== Apolipoprotein C-II (APOC2) in Homo sapiens ==

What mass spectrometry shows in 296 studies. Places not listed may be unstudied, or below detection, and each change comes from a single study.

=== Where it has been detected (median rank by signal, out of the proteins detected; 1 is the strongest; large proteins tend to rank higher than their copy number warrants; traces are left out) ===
  intestine	#52 of 2200 (1 study)
  aortic valve	#100 of 3800 (1 study)
  IVF culture medium	#30 of 88 (1 study)
  gingival crevicular fluid (Homo sapiens with microbial community)	#200 of 2500 (1 study)
  blood plasma (Homo sapiens with Severe acute respiratory syndrome coronavirus 2)	#71 of 290 (1 study)
  blood serum	#74 of 310 (34 studies, middle half 57 to 90)
  blood plasma	#76 of 310 (69 studies, middle half 57 to 110)
  intermediate monocytes	#290 of 4100 (1 study)
  hepatocyte spheroids	#260 of 3200 (3 studies, 130 to 400)
  synovial fluid	#88 of 330 (2 studies, 66 to 110)
  head and neck squamous cell carcinoma tumor	#560 of 9200 (1 study)
  vitreous humor	#150 of 600 (2 studies, 100 to 190)
  jejunal mucosa	#490 of 6400 (1 study)
  naive T cells	#450 of 5400 (1 study)
  platelet-rich fibrin	#90 of 180 (1 study)
  blood	#220 of 950 (3 studies, 150 to 530)
  cord blood plasma	#88 of 150 (1 study)
  intervertebral disc	#330 of 1400 (1 study)
  surgical drain fluid	#380 of 1700 (1 study)
  exhaled breath condensate	#160 of 270 (1 study)
  cerebrospinal fluid	#280 of 860 (18 studies, middle half 230 to 360)
  carotid atherosclerotic plaque	#550 of 3000 (2 studies, 520 to 580)
  follicular fluid	#260 of 590 (2 studies, 99 to 420)
  nasal secretions	#450 of 1400 (1 study)
  tonsil	#580 of 2200 (1 study)
  urine	#640 of 2100 (4 studies, 360 to 730)
  thyroid	#730 of 2200 (1 study)
  duodenum	#600 of 1500 (1 study)
  bile duct	#1100 of 4600 (1 study)
  bronchoalveolar lavage fluid	#930 of 3300 (2 studies, 860 to 1000)
  seminal vesicle	#780 of 1800 (1 study)
  liver spheroids	#1200 of 3700 (2 studies, 700 to 1600)
  subcutaneous adipose tissue	#1100 of 3100 (4 studies, 280 to 1800)
  aqueous humor	#540 of 780 (3 studies, 340 to 740)
  intervertebral disc (Homo sapiens with Mycobacterium tuberculosis)	#740 of 1400 (1 study)
  red blood cells	#610 of 930 (1 study)
  lung	#1100 of 3100 (5 studies, 310 to 5600)
  anus	#1100 of 2600 (1 study)
  left atrium	#1600 of 5300 (1 study)
  drain fluid	#790 of 1300 (1 study)
  liver	#1500 of 4700 (14 studies, middle half 1200 to 1800)
  dermal interstitial fluid	#810 of 1300 (1 study)
  hepatocytes	#1400 of 3500 (7 studies, 870 to 1900)
  esophagus	#1800 of 6000 (1 study)
  lymph node perfusate	#940 of 1500 (1 study)
  sonicate fluid	#1300 of 2700 (1 study)
  hepatic stellate cells	#2000 of 6400 (1 study)
  peripheral blood mononuclear cells	#2100 of 6300 (2 studies, 520 to 3600)
  amnion	#1200 of 2100 (1 study)
  right atrium	#1900 of 5200 (2 studies, 1500 to 2300)
  skin	#1600 of 3600 (6 studies, 760 to 3200)
  ovary	#1600 of 3600 (2 studies, 840 to 2400)
  ileum	#1600 of 3500 (1 study)
  skeletal muscle	#1400 of 2700 (3 studies, 790 to 2000)
  kidney tubules	#2000 of 5000 (1 study)
  thrombus	#1400 of 2300 (1 study)
  visceral adipose tissue	#1300 of 2000 (2 studies, 1100 to 1500)
  thyroid gland	#1900 of 4000 (1 study)
  placenta	#1300 of 2000 (2 studies, 1000 to 1600)
  colon submucosa/wall	#1600 of 3000 (1 study)
  pancreatic tumor	#2700 of 7600 (1 study)
  metastatic tumor	#1400 of 2100 (1 study)
  CD4+CCR6+ T cells	#2200 of 5000 (1 study)
  platelets	#1800 of 3300 (2 studies, 1700 to 1900)
  left ventricle	#2300 of 5000 (3 studies, 1900 to 3000)
  high-grade glioma	#2300 of 4600 (1 study)
  ovarian tumor	#2900 of 7300 (3 studies, 1400 to 4300)
  kidney tubulointerstitium	#2900 of 6800 (1 study)
  colorectal tumor	#3100 of 8000 (2 studies, 2400 to 3900)
  nasal mucosa	#2300 of 4000 (1 study)
  colon	#2600 of 4600 (2 studies, 2200 to 3000)
  primary hepatocytes	#2400 of 3800 (2 studies, 740 to 4100)
  paraganglioma	#2300 of 3500 (1 study)
  breast	#2400 of 3600 (2 studies, 890 to 3900)
  jejunal enterocytes	#3200 of 6200 (1 study)
  skull	#3000 of 5100 (1 study)
  colon mucosa	#2800 of 4200 (1 study)
  monocytes	#2700 of 3900 (1 study)
  interventricular septum	#3200 of 5400 (1 study)
  memory T cells	#3300 of 5500 (1 study)
  urinary bladder	#3200 of 4600 (1 study)
  melanoma	#3700 of 6100 (2 studies, 3200 to 4200)
  peripheral blood leukemia cells	#3800 of 5800 (1 study)
  pancreatic stroma	#3700 of 5300 (1 study)
  medulloblastoma	#4400 of 7200 (1 study)

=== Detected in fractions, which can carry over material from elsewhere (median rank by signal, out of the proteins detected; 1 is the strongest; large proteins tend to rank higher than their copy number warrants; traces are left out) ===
  blood plasma, HDL	#17 of 200 (1 study)
  blood plasma, extracellular vesicles	#41 of 740 (9 studies, middle half 25 to 110)
  ascites, extracellular vesicles	#64 of 1600 (2 studies, 47 to 80)
  blood plasma, perchloric acid-soluble fraction	#46 of 660 (1 study)
  wound fluid, peptide fraction (<30 kDa filtrate)	#60 of 840 (1 study)
  blood plasma, depleted of abundant proteins	#55 of 560 (27 studies, middle half 32 to 87)
  ascites, soluble fraction	#46 of 380 (1 study)
  blood serum, depleted of abundant proteins	#55 of 440 (13 studies, middle half 42 to 100)
  primary hepatocytes, culture medium	#100 of 870 (1 study)
  cerebrospinal fluid, bead-enriched fraction	#100 of 880 (1 study)
  blood plasma, extracellular vesicles (Homo sapiens with Leishmania infantum)	#64 of 300 (1 study)
  blood plasma, bead-enriched proteins	#61 of 240 (1 study)
  amniotic fluid, extracellular vesicles	#440 of 1900 (1 study)
  liver, microsomes	#640 of 3800 (1 study)
  platelets, secretome	#490 of 1900 (1 study)

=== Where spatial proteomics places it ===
  endoplasmic reticulum (UniProt gives secreted)	THP-1 cells

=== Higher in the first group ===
  cerebrospinal fluid from human patients | subarachnoid hemorrhage vs control | 4.6× (n=4)
  left ventricular myocardial tissue of human adults | aortic valve stenosis vs mitral valve regurgitation | 2.1× (n=17)
  fresh-frozen tumour tissue from patients with liver or bile duct cancers | hepatocellular carcinoma vs intrahepatic cholangiocarcinoma on normal liver | 8.8× (n=6)
  full-thickness skin biopsies from leg wounds of healthy older adults | 7 days after wounding vs 1 day after wounding | 1.8× (n=14)
  urine of adult people | CKD stage 3 vs healthy controls | 5.9× (n=6)
  urine of adult people | CKD stage 5 vs healthy controls | 48× (n=6)
  urine of adult people | CKD stage 5 vs CKD stage 1 | 23× (n=9)
  tissue-engineered human veins | reconditioning with whole blood vs decellularized | 5.8× (n=15)

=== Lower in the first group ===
  adrenal gland tissue from children | adrenocortical tumour vs normal adrenal tissue | 2.9× (n=32)
  large extracellular vesicles isolated from blood plasma of healthy adults | 7 days storage vs immediate processing, citrate tube | 30× (n=3)
  blood plasma from adult humans | pulmonary arterial hypertension vs healthy control | 1.7× (n=76)
  colorectal adenocarcinoma tissue of colorectal cancer patients vs colonic mucosa of colorectal cancer patients | colorectal adenocarcinoma vs matched benign colonic mucosa | 1.8× (n=15)
  3D spheroids of primary human hepatocytes | serum-free substitute vs fetal bovine serum at seeding, 1 week culture | 1.6× (n=4)
  3D spheroids of primary human hepatocytes | serum-free substitute vs fetal bovine serum at seeding, 2 weeks culture | 1.6× (n=4)
  formalin-fixed paraffin-embedded liver tissue from patients with hepatocellular carcinoma | lymphocyte-rich hepatocellular carcinoma vs adjacent normal tissue | 1.9× (n=13)
  lung tissue of non-small cell lung cancer patients | lung tumor vs normal tumor-adjacent tissue | 2.3× (n=25)

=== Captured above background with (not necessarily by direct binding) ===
  human serum proteins bound to AmBisome liposomes | UV photo-crosslinked vs non-crosslinked | 3× (n=6, technical repeats)

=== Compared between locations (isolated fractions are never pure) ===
  Homo sapiens ascites | EV-rich SEC fraction vs bulk protein SEC fraction | 1.7× lower (n=12)
  Homo sapiens blood plasma | extracellular vesicles vs neat plasma | 2.1× lower (n=2, technical repeats)
  Homo sapiens blood serum | IgA1 immune complex fraction vs monomeric IgA1 fraction | 31× higher (n=11)
  Homo sapiens | dermal interstitial fluid vs blood plasma | 4.2× lower (n=5)
  Homo sapiens | liver sinusoidal endothelial cells vs hepatocytes | 29× lower (n=3)
  Homo sapiens | skull vs vertebra | 2.9× higher (n=15)